PA14_12840 Possible acetyltransferase, GNAT family, Pseudomonas aeruginosa

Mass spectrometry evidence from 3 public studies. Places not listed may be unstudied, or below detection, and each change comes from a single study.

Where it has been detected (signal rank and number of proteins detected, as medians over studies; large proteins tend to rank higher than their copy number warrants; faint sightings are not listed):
- cultured cells — rank 2100 of 3600 (2 studies, 1400 to 2700)

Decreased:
- nutrient-replete growth vs 48 h nitrogen starvation, in Pseudomonas aeruginosa UCBPP-PA14 cells in MOPS minimal medium: 2.1x (n=4)
- 3 h vs 1 h of growth, in Pseudomonas aeruginosa PA14 liquid cultures: 2.6x (n=4)